## Drosophila melanogaster RE66324p (Traf-like)

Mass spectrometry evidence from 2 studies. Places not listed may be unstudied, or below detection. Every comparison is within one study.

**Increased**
P. entomophila infection (16 h) vs uninfected, in dissected guts of adult female Drosophila melanogaster: 1.7-fold (n=5)

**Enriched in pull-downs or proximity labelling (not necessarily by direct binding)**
TurboID-Cmb vs control lacking Cmb, in streptavidin pull-downs of the detergent-insoluble fraction from Drosophila S2 cells: quantified only in TurboID-Cmb (n=3)
Cmb:GFP with GFP nanobody-TurboID vs flies without Cmb:GFP, in streptavidin pull-downs from testes lysates of Drosophila expressing GFP nanobody-TurboID: quantified only in Cmb:GFP (n=3)